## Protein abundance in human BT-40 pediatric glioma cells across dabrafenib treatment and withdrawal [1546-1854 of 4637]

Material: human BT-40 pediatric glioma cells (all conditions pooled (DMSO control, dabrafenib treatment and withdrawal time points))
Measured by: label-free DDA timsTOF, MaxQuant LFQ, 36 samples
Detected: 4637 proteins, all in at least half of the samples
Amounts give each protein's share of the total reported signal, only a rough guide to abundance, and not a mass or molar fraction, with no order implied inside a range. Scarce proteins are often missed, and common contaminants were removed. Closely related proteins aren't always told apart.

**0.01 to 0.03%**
Gene name	Name
ABCC1	Multidrug resistance-associated protein 1
ACADM	Medium-chain specific acyl-CoA dehydrogenase, mitochondrial
ACO1	Cytoplasmic aconitate hydratase
ACSL4	Long-chain-fatty-acid--CoA ligase 4
ADA	Adenosine deaminase
ADD3	Gamma-adducin
ADPGK	ADP-dependent glucokinase
ADSL	Adenylosuccinate lyase
AFG2A	ATPase family gene 2 protein homolog A
AHCYL1	S-adenosylhomocysteine hydrolase-like protein 1
AIFM1	Apoptosis-inducing factor 1, mitochondrial
AKAP8L	A-kinase anchor protein 8-like
ALAD	Delta-aminolevulinic acid dehydratase
ANK3	Ankyrin-3
AP1M1	AP-1 complex subunit mu-1
AP2A2	AP-2 complex subunit alpha-2
APPL1	DCC-interacting protein 13-alpha
ARFGAP1	ADP-ribosylation factor GTPase-activating protein 1
ARL8B	ADP-ribosylation factor-like protein 8B
ATP2B4	Plasma membrane calcium-transporting ATPase 4
ATP5ME	ATP synthase F(0) complex subunit e, mitochondrial
ATP6V1H	V-type proton ATPase subunit H
ATXN10	Ataxin-10
ATXN2L	Ataxin-2-like protein
BCL2L13	Bcl-2-like protein 13
BICD1	Protein bicaudal D homolog 1
BIN1	Myc box-dependent-interacting protein 1
BOP1	Ribosome biogenesis protein BOP1
BPHL	Serine hydrolase BPHL
BYSL	Bystin
BZW2	eIF5-mimic protein 1
C12orf57	Protein C10
C1orf198	Uncharacterized protein C1orf198
CAB39	Calcium-binding protein 39
CARM1	Histone-arginine methyltransferase CARM1
CD59	CD59 glycoprotein
CDK17	Cyclin-dependent kinase 17
CDK4	Cyclin-dependent kinase 4
CHERP	Calcium homeostasis endoplasmic reticulum protein
CHMP4A	Charged multivesicular body protein 4a
CHTOP	Chromatin target of PRMT1 protein
CIAO1	Probable cytosolic iron-sulfur protein assembly protein CIAO1
CIAO2B	Cytosolic iron-sulfur assembly component 2B
CIAPIN1	Anamorsin
CLTCL1	Clathrin heavy chain 2
COPG2	Coatomer subunit gamma-2
COPS3	COP9 signalosome complex subunit 3
COPS6	COP9 signalosome complex subunit 6
COQ9	Ubiquinone biosynthesis protein COQ9, mitochondrial
CPOX	Oxygen-dependent coproporphyrinogen-III oxidase, mitochondrial
CPSF1	Cleavage and polyadenylation specificity factor subunit 1
CPT2	Carnitine O-palmitoyltransferase 2, mitochondrial
CRAT	Carnitine O-acetyltransferase
CRK	Adapter molecule crk
CRKL	Crk-like protein
CRYL1	Lambda-crystallin homolog
CSK	Tyrosine-protein kinase CSK
CSNK2A2	Casein kinase II subunit alpha'
CSTF2	Cleavage stimulation factor subunit 2
CTNNB1	Catenin beta-1
CTNNBL1	Beta-catenin-like protein 1
CTSA	Lysosomal protective protein
CUL1	Cullin-1
DARS2	Aspartate--tRNA ligase, mitochondrial
DCTPP1	dCTP pyrophosphatase 1
DDX23	Probable ATP-dependent RNA helicase DDX23
DDX46	Probable ATP-dependent RNA helicase DDX46
DDX60	Probable ATP-dependent RNA helicase DDX60
DIAPH1	Protein diaphanous homolog 1
DNAJC10	DnaJ homolog subfamily C member 10
DNAJC3	DnaJ homolog subfamily C member 3
DNAJC8	DnaJ homolog subfamily C member 8
DNAJC9	DnaJ homolog subfamily C member 9
DNASE2	Deoxyribonuclease-2-alpha
DTX3L	E3 ubiquitin-protein ligase DTX3L
DYNLT1	Dynein light chain Tctex-type 1
EBNA1BP2	Probable rRNA-processing protein EBP2
ECHDC1	Ethylmalonyl-CoA decarboxylase
EIF2A	Eukaryotic translation initiation factor 2A
EIF2B1	Translation initiation factor eIF2B subunit alpha
ELAC2	Zinc phosphodiesterase ELAC protein 2
EPS15L1	Epidermal growth factor receptor substrate 15-like 1
ERAP1	Endoplasmic reticulum aminopeptidase 1
ERAP2	Endoplasmic reticulum aminopeptidase 2
ERP44	Endoplasmic reticulum resident protein 44
ESYT2	Extended synaptotagmin-2
EXOSC4	Exosome complex component RRP41
EZR	Ezrin
FADS2	Acyl-CoA 6-desaturase
FAHD2A	Oxaloacetate tautomerase FAHD2A, mitochondrial
FBLN1	Fibulin-1
FDFT1	Squalene synthase
FSTL1	Follistatin-related protein 1
FTO	Alpha-ketoglutarate-dependent dioxygenase FTO
GALK1	Galactokinase
GAR1	H/ACA ribonucleoprotein complex subunit 1
GBF1	Golgi-specific brefeldin A-resistance guanine nucleotide exchange factor 1
GGCT	Gamma-glutamylcyclotransferase
GJA1	Gap junction alpha-1 protein
GMPR2	GMP reductase 2
GNAS	Guanine nucleotide-binding protein G(s) subunit alpha isoforms XLas
GOLGA3	Golgin subfamily A member 3
GOLIM4	Golgi integral membrane protein 4
GPKOW	G-patch domain and KOW motifs-containing protein
GPX8	Probable glutathione peroxidase 8
GTPBP4	GTP-binding protein 4
H1-10	Histone H1.10
HBS1L	HBS1-like protein
HERC4	Probable E3 ubiquitin-protein ligase HERC4
HEXB	Beta-hexosaminidase subunit beta
HLA-E	HLA class I histocompatibility antigen, alpha chain E
HLA-H	Putative HLA class I histocompatibility antigen, alpha chain H
HMGB3	High mobility group protein B3
HPRT1	Hypoxanthine-guanine phosphoribosyltransferase
HSDL2	Hydroxysteroid dehydrogenase-like protein 2
HUWE1	E3 ubiquitin-protein ligase HUWE1
IDH3B	Isocitrate dehydrogenase [NAD] subunit beta, mitochondrial
IDI1	Isopentenyl-diphosphate Delta-isomerase 1
IKBIP	Inhibitor of nuclear factor kappa-B kinase-interacting protein
ILVBL	2-hydroxyacyl-CoA lyase 2
IPO4	Importin-4
IRF3	Interferon regulatory factor 3
ISCU	Iron-sulfur cluster assembly enzyme ISCU
IST1	IST1 homolog
ITGA10	Integrin alpha-10
ITPR2	Inositol 1,4,5-trisphosphate-gated calcium channel ITPR2
IVD	Isovaleryl-CoA dehydrogenase, mitochondrial
JAM3	Junctional adhesion molecule C
JPT2	Jupiter microtubule associated homolog 2
KANK2	KN motif and ankyrin repeat domain-containing protein 2
KGD4	Alpha-ketoglutarate dehydrogenase component 4
KPNA2	Importin subunit alpha-1
KPNA3	Importin subunit alpha-4
KPNA6	Importin subunit alpha-7
L3HYPDH	Trans-3-hydroxy-L-proline dehydratase
LEMD2	LEM domain-containing protein 2
LNPK	Endoplasmic reticulum junction formation protein lunapark
LOXL1	Lysyl oxidase homolog 1
LOXL2	Lysyl oxidase homolog 2
LRP1	Prolow-density lipoprotein receptor-related protein 1
LRPAP1	Alpha-2-macroglobulin receptor-associated protein
LRRC47	Leucine-rich repeat-containing protein 47
LYPLA2	Acyl-protein thioesterase 2
M6PR	Cation-dependent mannose-6-phosphate receptor
MACROH2A2	Core histone macro-H2A.2
MAGED2	Melanoma-associated antigen D2
MARCHF5	E3 ubiquitin-protein ligase MARCHF5
MAVS	Mitochondrial antiviral-signaling protein
MBNL1	Muscleblind-like protein 1
MCCC2	Methylcrotonoyl-CoA carboxylase beta chain, mitochondrial
MCM3AP	Germinal-center associated nuclear protein
MCRIP1	Mapk-regulated corepressor-interacting protein 1
MEAK7	MTOR-associated protein MEAK7
MEMO1	Protein MEMO1
MEX3D	RNA-binding protein MEX3D
MGMT	Methylated-DNA--protein-cysteine methyltransferase
MPHOSPH10	U3 small nucleolar ribonucleoprotein protein MPP10
MPZL1	Myelin protein zero-like protein 1
MRE11	Double-strand break repair protein MRE11
MRPL12	Large ribosomal subunit protein bL12m
MRPL37	Large ribosomal subunit protein mL37
MRPL39	Large ribosomal subunit protein mL39
MRPL44	Large ribosomal subunit protein mL44
MRPS18B	Small ribosomal subunit protein mS40
MRPS22	Small ribosomal subunit protein mS22
MTA1	Metastasis-associated protein MTA1
MTDH	Protein LYRIC
MTHFD1L	Monofunctional C1-tetrahydrofolate synthase, mitochondrial
MTX2	Metaxin-2
MYBBP1A	Myb-binding protein 1A
MYCBP2	E3 ubiquitin-protein ligase MYCBP2
NAA15	N-alpha-acetyltransferase 15, NatA auxiliary subunit
NAA50	N-alpha-acetyltransferase 50
NAGK	N-acetyl-D-glucosamine kinase
NDUFA4	Cytochrome c oxidase subunit NDUFA4
NDUFA6	NADH dehydrogenase [ubiquinone] 1 alpha subcomplex subunit 6
NDUFA7	NADH dehydrogenase [ubiquinone] 1 alpha subcomplex subunit 7
NDUFA9	NADH dehydrogenase [ubiquinone] 1 alpha subcomplex subunit 9, mitochondrial
NDUFB7	NADH dehydrogenase [ubiquinone] 1 beta subcomplex subunit 7
NDUFS3	NADH dehydrogenase [ubiquinone] iron-sulfur protein 3, mitochondrial
NDUFS8	NADH dehydrogenase [ubiquinone] iron-sulfur protein 8, mitochondrial
NDUFV2	NADH dehydrogenase [ubiquinone] flavoprotein 2, mitochondrial
NEK9	Serine/threonine-protein kinase Nek9
NFU1	NFU1 iron-sulfur cluster scaffold homolog, mitochondrial
NIFK	MKI67 FHA domain-interacting nucleolar phosphoprotein
NIPSNAP1	Protein NipSnap homolog 1
NMD3	60S ribosomal export protein NMD3
NMI	N-myc-interactor
NRBP1	Nuclear receptor-binding protein
NRP1	Neuropilin-1
NSDHL	Sterol-4-alpha-carboxylate 3-dehydrogenase, decarboxylating
NSF	Vesicle-fusing ATPase
NUDCD1	NudC domain-containing protein 1
NUDT1	Oxidized purine nucleoside triphosphate hydrolase
NUP133	Nuclear pore complex protein Nup133
NUP43	Nucleoporin Nup43
NUP62	Nuclear pore glycoprotein p62
NUP98	Nuclear pore complex protein Nup98-Nup96
OGA	Protein O-GlcNAcase
OGDH	2-oxoglutarate dehydrogenase complex component E1
OSBPL9	Oxysterol-binding protein-related protein 9
PAIP1	Polyadenylate-binding protein-interacting protein 1
PALM2AKAP2	PALM2-AKAP2 fusion protein
PARP9	Protein mono-ADP-ribosyltransferase PARP9
PCYT1A	Choline-phosphate cytidylyltransferase A
PDE12	2',5'-phosphodiesterase 12
PDS5A	Sister chromatid cohesion protein PDS5 homolog A
PELP1	Proline-, glutamic acid- and leucine-rich protein 1
PFDN1	Prefoldin subunit 1
PKN2	Serine/threonine-protein kinase N2
PLRG1	Pleiotropic regulator 1
PMPCA	Mitochondrial-processing peptidase subunit alpha
PMPCB	Mitochondrial-processing peptidase subunit beta
POLR1A	DNA-directed RNA polymerase I subunit RPA1
POSTN	Periostin
PPFIBP1	Liprin-beta-1
PPID	Peptidyl-prolyl cis-trans isomerase D
PPM1A	Protein phosphatase 1A
PPP1R14B	Protein phosphatase 1 regulatory subunit 14B
PPP2R5D	Serine/threonine-protein phosphatase 2A 56 kDa regulatory subunit delta isoform
PPP5C	Serine/threonine-protein phosphatase 5
PRDX2	Peroxiredoxin-2
PRKACA	cAMP-dependent protein kinase catalytic subunit alpha
PRPF31	U4/U6 small nuclear ribonucleoprotein Prp31
PRPF4	U4/U6 small nuclear ribonucleoprotein Prp4
PRPF40A	Pre-mRNA-processing factor 40 homolog A
PRPF6	Pre-mRNA-processing factor 6
PRRC2C	Protein PRRC2C
PSMG3	Proteasome assembly chaperone 3
PTK7	Inactive tyrosine-protein kinase 7
PXDN	Peroxidasin homolog
PYCR1	Pyrroline-5-carboxylate reductase 1, mitochondrial
QTRT2	Queuine tRNA-ribosyltransferase accessory subunit 2
RAB18	Ras-related protein Rab-18
RAD23A	UV excision repair protein RAD23 homolog A
RBM17	Splicing factor 45
REXO2	Oligoribonuclease, mitochondrial
RHEB	GTP-binding protein Rheb
RNF126	E3 ubiquitin-protein ligase RNF126
RPE	Ribulose-phosphate 3-epimerase
RPL35A	Large ribosomal subunit protein eL33
RPRD1B	Regulation of nuclear pre-mRNA domain-containing protein 1B
RRP7A	Ribosomal RNA-processing protein 7 homolog A
RRP9	U3 small nucleolar RNA-interacting protein 2
RUFY1	RUN and FYVE domain-containing protein 1
SAFB	Scaffold attachment factor B1
SAMHD1	Deoxynucleoside triphosphate triphosphohydrolase SAMHD1
SART3	Spliceosome associated factor 3, U4/U6 recycling protein
SBDS	Ribosome maturation protein SBDS
SCAF4	SR-related and CTD-associated factor 4
SDF2L1	Stromal cell-derived factor 2-like protein 1
SDF4	45 kDa calcium-binding protein
SEC14L2	SEC14-like protein 2
SEC16A	Protein transport protein Sec16A
SH3PXD2B	SH3 and PX domain-containing protein 2B
SIAE	Sialate O-acetylesterase
SLC25A1	Tricarboxylate transport protein, mitochondrial
SLC38A2	Sodium-coupled neutral amino acid symporter 2
SLFN5	Schlafen family member 5
SMARCA1	SWI/SNF-related matrix-associated actin-dependent regulator of chromatin subfamily A member 1
SMARCA5	SWI/SNF-related matrix-associated actin-dependent regulator of chromatin subfamily A member 5
SMARCE1	SWI/SNF-related matrix-associated actin-dependent regulator of chromatin subfamily E member 1
SNAP23	Synaptosomal-associated protein 23
SPARC	SPARC
SPATS2	Spermatogenesis-associated serine-rich protein 2
SPR	Sepiapterin reductase
SRSF11	Serine/arginine-rich splicing factor 11
STEAP3	Metalloreductase STEAP3
STING1	Stimulator of interferon genes protein
STRN3	Striatin-3
STT3A	Dolichyl-diphosphooligosaccharide--protein glycosyltransferase subunit STT3A
STT3B	Dolichyl-diphosphooligosaccharide--protein glycosyltransferase subunit STT3B
STX7	Syntaxin-7
SUMF2	Inactive C-alpha-formylglycine-generating enzyme 2
SUN1	SUN domain-containing protein 1
SUN2	SUN domain-containing protein 2
TACC2	Transforming acidic coiled-coil-containing protein 2
TACO1	Translational activator of cytochrome c oxidase 1
TATDN1	Deoxyribonuclease TATDN1
TBL1XR1	F-box-like/WD repeat-containing protein TBL1XR1
TCOF1	Treacle protein
TFPI2	Tissue factor pathway inhibitor 2
TIGAR	Fructose-2,6-bisphosphatase TIGAR
TIPRL	TIP41-like protein
TKFC	Triokinase/FMN cyclase
TOP2B	DNA topoisomerase 2-beta
TRIOBP	TRIO and F-actin-binding protein
TRIP4	Activating signal cointegrator 1
TRMT1	tRNA (guanine(26)-N(2))-dimethyltransferase
TSC22D4	TSC22 domain family protein 4
TSNAX	Translin-associated protein X
TTC1	Tetratricopeptide repeat protein 1
UBE4B	Ubiquitin conjugation factor E4 B
UBXN4	UBX domain-containing protein 4
UCHL5	Ubiquitin carboxyl-terminal hydrolase isozyme L5
UFC1	Ubiquitin-fold modifier-conjugating enzyme 1
UFD1	Ubiquitin recognition factor in ER-associated degradation protein 1
UFL1	E3 UFM1-protein ligase 1
UQCRQ	Cytochrome b-c1 complex subunit 8
USP10	Ubiquitin carboxyl-terminal hydrolase 10
USP39	Ubiquitin carboxyl-terminal hydrolase 39
USP7	Ubiquitin carboxyl-terminal hydrolase 7
VBP1	Prefoldin subunit 3
VPS4B	Vacuolar protein sorting-associated protein 4B
VWA5A	von Willebrand factor A domain-containing protein 5A
WASHC2A	WASH complex subunit 2A
WDR77	Methylosome protein WDR77
ZNF207	BUB3-interacting and GLEBS motif-containing protein ZNF207
ZNF326	DBIRD complex subunit ZNF326